== Drosophila melanogaster CG1774, CG1774, isoform A ==

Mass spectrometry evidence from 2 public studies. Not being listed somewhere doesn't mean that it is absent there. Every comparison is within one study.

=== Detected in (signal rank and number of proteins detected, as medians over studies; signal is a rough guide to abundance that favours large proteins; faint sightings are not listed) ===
* whole body [rank 1500 of 3100 (1 study)]

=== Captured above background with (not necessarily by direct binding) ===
* NeutrAvidin pull-downs of biotinylated proteins from fat body of Drosophila melanogaster larvae 6 h after wing imaginal disc ablation; Golgi Mgat2-TurboID vs cytosolic V5-TurboID labeling: 3.6x (n=3)
* NeutrAvidin pull-downs of biotinylated proteins from fat body of Drosophila melanogaster larvae 6 h after wing imaginal disc ablation; ER BirA*G3-ER vs cytosolic V5-TurboID labeling: 2.2x (n=3)